Clostridioides difficile cbiF, Cobalt-precorrin-4 C(11)-methyltransferase (Cobalt-precorrin-3 methylase) [Q180S3]

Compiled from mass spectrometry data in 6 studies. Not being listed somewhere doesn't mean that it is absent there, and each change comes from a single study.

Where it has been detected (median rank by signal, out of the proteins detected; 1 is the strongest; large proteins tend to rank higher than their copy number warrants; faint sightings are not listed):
- cultured cells (Clostridioides difficile with Agathobacter rectalis)	#490 of 1700 (1 study)
- spores	#480 of 1100 (1 study)
- cultured cells	#610 of 1600 (3 studies, 550 to 670)

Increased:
- co-culture with Bifidobacterium longum (separated by transwell membrane, 10 h) vs monoculture — Clostridioides difficile ATCC 9689 cells grown in RCM medium in a transwell bottom chamber — 1.7-fold (n=4)

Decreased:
- spores vs vegetative cells — spores of Clostridioides difficile 630 vs vegetative cells of Clostridioides difficile 630 grown in culture — 2.7-fold (n=3)